# Uncharacterized protein, isoform B (Dmel\CG7460) in Drosophila melanogaster

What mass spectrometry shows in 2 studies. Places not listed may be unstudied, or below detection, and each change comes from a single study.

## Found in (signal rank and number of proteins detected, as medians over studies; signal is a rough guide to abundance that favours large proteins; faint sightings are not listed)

- prepupa	no. 2100 of 6900 (1 study)
- larva	no. 2200 of 5100 (2 studies, 890 to 3500)

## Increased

- whole third instar Drosophila melanogaster larvae | heterozygous atg2 mutation vs mtDNA mutator alone | 1.7-fold (n=4)
- whole third instar Drosophila melanogaster larvae | heterozygous dilp1 mutation vs mtDNA mutator alone | 2.4-fold (n=4)
- Drosophila melanogaster prepupae | Lsp2 knockdown vs control | 2.7-fold (n=6)

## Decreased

- fat body of third instar Drosophila melanogaster larvae | POLγ exonuclease-deficient mtDNA mutator vs tamas wild-type control | 2.3-fold (n=4)
- whole third instar Drosophila melanogaster larvae | POLγ exonuclease-deficient mtDNA mutator vs tamas wild-type control | 2-fold (n=4)